Mus musculus Hivep3 Transcription factor HIVEP3 [A2A884]

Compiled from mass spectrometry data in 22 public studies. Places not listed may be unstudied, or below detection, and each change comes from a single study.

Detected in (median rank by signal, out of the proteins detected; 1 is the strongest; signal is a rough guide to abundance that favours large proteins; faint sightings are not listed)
* thymus [rank 480 of 8000 (1 study)]
* B cells [rank 1500 of 7500 (1 study)]
* urine [rank 930 of 2000 (1 study)]
* cultured microglia [rank 2000 of 7000 (1 study)]
* lymph node T cells [rank 2000 of 7000 (1 study)]
* activated CD4+ T cells [rank 2200 of 4600 (2 studies, 1600 to 2800)]
* cortical GFP-negative cells [rank 2400 of 4700 (1 study)]
* Th17 cells [rank 3100 of 6000 (1 study)]
* Th2 cells [rank 3400 of 7200 (1 study)]
* microglia [rank 4100 of 8300 (2 studies, 2300 to 5900)]
* T cells [rank 4300 of 7400 (1 study)]
* BV-2 cells [rank 4900 of 8100 (1 study)]
* IMG microglial cells [rank 5600 of 8300 (1 study)]

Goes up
* anti-CD40 + IL-4 (40 h) vs naive [B cells purified from lymph nodes of adult C57BL/6 mice]: quantified only in CD40 + IL-4 (n=3)
* anti-IgM + anti-CD40 + IL-4 (40 h) vs naive [B cells purified from lymph nodes of adult C57BL/6 mice]: quantified only in IgM + CD40 + IL-4 (n=3)
* anti-IgM + IL-4 (40 h) vs naive [B cells purified from lymph nodes of adult C57BL/6 mice]: quantified only in IgM + IL-4 (n=3)
* CD3/CD28 stimulation for 48 h vs not stimulated, Foxk1 knockout [CD8+ T cells from wild-type mice]: 3× (n=4)
* LPS (24 h) vs untreated, in wild type cells [immortalized adult-derived mouse microglial (IMG) cells]: 1.9× (n=3)

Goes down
* PD184352 (2 uM) vs no inhibitor, both GP33-stimulated for 24 h [CD8 T cells sorted from lymph nodes of P14 TCR-transgenic mice after in vitro peptide stimulation]: 7.8× (n=3)
* Ctu1 knockout vs control, both with 50 nM rapamycin [mouse EPP2 pancreatic cancer cells with doxycycline-induced Cas9]: 1.5× (n=5)

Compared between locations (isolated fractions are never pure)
* GFP-positive interneurons vs GFP-negative cells, both sham [Mus musculus]: quantified only in GFP- sham (n=6)

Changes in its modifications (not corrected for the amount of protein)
* S1032 phosphorylation (A2A884): HBSS starvation (1 h) vs fed DMEM, in ULK1-re-expressing cells [ULK1/ULK2 double knockout mouse embryonic fibroblasts]: 1.7× lower (n=5)
* S1404 phosphorylation (A2A884): pilocarpine-induced status epilepticus vs mock treatment, both 4 h after, diazepam given to both [hippocampus of adult male C57BL/6N mice]: 1.5× lower (n=4)
* S1480 phosphorylation (A2A884): HBSS starvation (1 h) vs fed DMEM, in ULK1-re-expressing cells [ULK1/ULK2 double knockout mouse embryonic fibroblasts]: 1.6× lower (n=5)
* S2053 phosphorylation (A2A884): HBSS starvation (1 h) vs fed DMEM, in ULK1-re-expressing cells [ULK1/ULK2 double knockout mouse embryonic fibroblasts]: 1.7× lower (n=5)
* S2209 phosphorylation (A2A884): 32 °C vs 37 °C, both in 350 mOsm/l medium [quiescent primary lung fibroblasts from mice, grown to confluence in culture]: 1.5× higher (n=2)
* S2324 phosphorylation (A2A884): TNF vs untreated, both insulin-stimulated [mouse 3T3-L1 adipocytes differentiated in culture]: 2.8× higher (n=4)
* S2324 phosphorylation (A2A884): TNF vs untreated, both unstimulated [mouse 3T3-L1 adipocytes differentiated in culture]: 2.4× higher (n=4)
* S2324 phosphorylation (A2A884): HBSS starvation (1 h) vs fed DMEM, in ULK1-re-expressing cells [ULK1/ULK2 double knockout mouse embryonic fibroblasts]: 1.7× lower (n=5)
* S248 phosphorylation (A2A884): HBSS starvation (1 h) vs fed DMEM, in ULK1-re-expressing cells [ULK1/ULK2 double knockout mouse embryonic fibroblasts]: 2.1× lower (n=5)
* S488 phosphorylation (A2A884): pilocarpine-induced status epilepticus vs mock treatment, both 4 h after, diazepam given to both [hippocampus of adult male C57BL/6N mice]: 2.3× lower (n=4)
* S555 phosphorylation (A2A884): HBSS starvation (1 h) vs fed DMEM, in ULK1-re-expressing cells [ULK1/ULK2 double knockout mouse embryonic fibroblasts]: 1.8× lower (n=5)
* S710 phosphorylation (A2A884): HBSS starvation (1 h) vs fed DMEM, in ULK1-re-expressing cells [ULK1/ULK2 double knockout mouse embryonic fibroblasts]: 2× lower (n=5)
* S710 phosphorylation (A2A884): day 3 vs day 1 after plating, wild-type Erk1 [mouse NIH3T3 cell clones stably expressing human Erk1]: 2.5× higher (n=3)
* S749 phosphorylation (A2A884): pilocarpine-induced status epilepticus vs mock treatment, both 4 h after, diazepam given to both [hippocampus of adult male C57BL/6N mice]: 1.6× lower (n=4)
* S749 phosphorylation (A2A884): pilocarpine-induced status epilepticus vs mock treatment, both 24 h after, diazepam given to both [hippocampus of adult male C57BL/6N mice]: 1.4× lower (n=4)
* S930 phosphorylation (A2A884): pilocarpine-induced status epilepticus vs mock treatment, both 4 h after, diazepam given to both [hippocampus of adult male C57BL/6N mice]: 2.3× lower (n=4)
* S994 phosphorylation (A2A884): HBSS starvation (1 h) vs fed DMEM, in ULK1-re-expressing cells [ULK1/ULK2 double knockout mouse embryonic fibroblasts]: 1.6× lower (n=5)
* T874 phosphorylation (A2A884): day 3 vs day 1 after plating, wild-type Erk1 [mouse NIH3T3 cell clones stably expressing human Erk1]: 2× higher (n=3)